**Pseudomonas aeruginosa Dipeptide-binding protein (PA4500)**

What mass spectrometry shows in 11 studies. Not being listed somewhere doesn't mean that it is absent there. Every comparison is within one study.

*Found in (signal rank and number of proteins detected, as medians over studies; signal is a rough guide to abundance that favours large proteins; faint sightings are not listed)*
• cultured cells	no. 700 of 3100 (8 studies, middle half 380 to 1000)
• cultured cells (Pseudomonas aeruginosa with Pseudomonas phage WCHPA-P1)	no. 1000 of 3400 (1 study)
• intracellular in epithelial cells (Pseudomonas aeruginosa with Homo sapiens)	no. 1800 of 4200 (1 study)
• cultured cells (Pseudomonas aeruginosa with Pseudomonas phage phiKZ)	no. 1900 of 3300 (1 study)

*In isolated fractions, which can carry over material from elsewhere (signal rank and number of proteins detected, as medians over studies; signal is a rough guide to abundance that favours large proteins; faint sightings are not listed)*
• cultured cells, culture medium	no. 120 of 590 (1 study)
• cultured cells, membranes	no. 1100 of 3600 (1 study)

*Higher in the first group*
• Pseudomonas aeruginosa clinical isolate LESB58 grown in cation-adjusted Mueller-Hinton broth | hydrogen peroxide (2 h) vs untreated 2 h control | 4× (n=4)

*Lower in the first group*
• Pseudomonas aeruginosa clinical isolate LESB58 grown in cation-adjusted Mueller-Hinton broth | tobramycin (2 h) vs untreated 2 h control | 3.3× (n=4)
• Pseudomonas aeruginosa clinical isolate LESB58 grown in cation-adjusted Mueller-Hinton broth | aztreonam (4 h) vs untreated 4 h control | 110× (n=4)
• Pseudomonas aeruginosa clinical isolate LESB58 grown in cation-adjusted Mueller-Hinton broth | carbenicillin (4 h) vs untreated 4 h control | 19× (n=4)
• Pseudomonas aeruginosa clinical isolate LESB58 grown in cation-adjusted Mueller-Hinton broth | piperacillin (4 h) vs untreated 4 h control | 50× (n=4)